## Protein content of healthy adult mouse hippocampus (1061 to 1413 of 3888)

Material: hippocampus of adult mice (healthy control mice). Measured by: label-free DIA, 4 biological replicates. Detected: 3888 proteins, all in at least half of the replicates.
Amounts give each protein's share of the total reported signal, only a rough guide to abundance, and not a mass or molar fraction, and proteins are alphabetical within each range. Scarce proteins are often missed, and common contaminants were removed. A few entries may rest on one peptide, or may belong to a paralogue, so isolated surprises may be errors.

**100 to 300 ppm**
Aars1; Acad8; Acsf2; Actr3b; Acyp1; Agap2; Agk; Aifm1; Aldh9a1; Ap1m1; App; Arl3; Ass1; Atcay; Atic.
Atp1b3; Bcat1; Blmh; Bola2; C1qc; Cacna1e; Cadm1; Calb2; Camk1d; Cbs; Cdc42bpb; Cdh2; Chchd2; Chchd3; Chchd6.
Clu; Cops2; Cops3; Cops4; Cplx1; CSNK2B; Cst3; Cttnbp2; Cyb5r3; Dclk2; Ddah2; Ddx1; Ddx49; Decr1; Dhx9.
Dnajc11; Dusp3; Eftud2; Ehd1; Eif2s3x; Eif3b; Eif4e; Eloc; Ensa; Epm2aip1; Epn1; Etfa; Etfdh; Ewsr1; Fabp5.
Fah; Farp1; Fau; Fbxl16; Fbxw2; Fech; Fkbp2; Fxyd1; Gabrb2; Gabrg2; Gart; Gdap1l1; Gltp; Gnb5; Gng4.
Gnl1; Gpr37l1; Grb2; Gria3; Grin2b; Grk2; Grm3; Grpel1; Gsn; H1-0; H2az1/H2az2; Hacd2; Hars1; Hepacam; Hnrnpab.
Hpcal1; Hsd17b12; Ilf3; IPO7; Kalrn; Kcnma1; Kif21a; Kif5a; Kras; L1cam; Lap3; Lmna; Lonp1; Lrp1; Lrrc7.
Lsm3; Lta4h; M6pr; Maob; Mapk8; Mapre2; Mat2b; Mesd; Mmut; Mpc1; Mtfp1; Mtpn; Myh9; Nap1l4; Ncam2.
Nceh1; Nckipsd; Ndufb6; Ndufb7; Necab2; Nisch; Nnt; Nsmf; Numbl; Ogt; Olfm1; Osbpl1a; Pacs1; Pacsin2; Pck2.
Pcmt1; Pdcd6ip; Pdk2; Pdk3; Pepd; Pex5l; Pfdn2; Pin1; Pip4k2a; Pitpna; Pitpnm1; Pls3; Ppid; Ppm1a; Ppp1r9b.
Prep; Prkcsh; Prpsap2; Prxl2b; Psip1; Psmb2; Psmb5; Psmc1; Psmc2; Psmc6; Psmd1; Psmd2; Psmd9; Ptbp2; Ptk2.
Ptpn11; Ptprs; Pygm; Rab6b; Rabggta; Rad23b; Rap2b; Rapgef4; Rbbp4; Rbbp9; Rhog; Rhot1; Rpl10; Rpl13a; Rpl14.
Rpl18a; Rpl26; Rpl32; Rpl4; Rplp1; Rpn1; Rpn2; Rps13; Rps17; Rps20; Rps8; Sacm1l; Sarnp; Selenbp1; Sepsecs.
Septin2; Sgta; Skt; Slc25a23; Slc38a3; Slc7a5; Smap1; Snrnp70; Snrpa; Snrpb; Snrpd2; Src; Srgap3; Sst; Stx7.
Stxbp5; Stxbp5l; Sult4a1; Syt7; Tbc1d10b; Tbca; Tbcb; Tf; Tfam; Thop1; Timm22; Timm8a1; Tmem11; Tmem33; Tpm1.
Tpp2; Tprg1l; Tst; Ttc7b; Txndc17; Ube2k; Uso1; Usp7; Usp9x; Vps29; Wasl; Xpnpep1; Yars1.

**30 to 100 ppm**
Abi1; Adgrl1; Akr7a2; Ampd2; Ap1g1; Ap3s1; Apmap; Appl1; Arf4; Arfgap1; Arhgef7; Atad3a; Blvra; Brox; Capn2; Cd82; Cenpv; Clpp; Cnksr2; Cntnap2.
Comtd1; Coro7; Cpne4; Cpne7; Cse1l; Csnk1e; CTNNB1; Cyb5r1; Cyth2; Dctn4; Ddx6; Diras1; Dnaja3; Dync1li2; Enoph1; Enpp6; Eps15l1; Exoc8; Farsb; Fis1.
G6pdx; Gas7; Gde1; Grm5; Hexb; Hint2; Hp1bp3; Hsbp1; Inpp1; Kcnab1; Lrrc59; Lynx1; Map2k4; Map7d1; Mapre1; Mccc1; Mcts1; Mgll; Mpi; Mt3.
Mtch1; Myl6b; Nudcd3; Nutf2; Pa2g4; Pabpn1; Paics; Pdcd6; Ppa2; Prkaca; Prkar1a; Prkce; Prmt8; Prpf19; Psma2; Psmb7; Psmd13; Psmd6; Pspc1; Ptgds.
Pycr2; Rab9b; Rdh14; Reep5; Rheb; Rpl35a; RPS11; RTRAF; Ruvbl2; Scamp4; Sez6l2; Sf3b3; Slc1a4; Slc25a1; Slc44a1; Slc6a9; Slirp; Snd1; Sptb; Sub1.
Tars3; Tln2; Tmx4; Tpd52l2; Trim28; Trim3; Tsn; Ttyh3; Uba1y; Ufc1; Unc13a; Wdr13; Wrn; Ykt6; Ywhaq.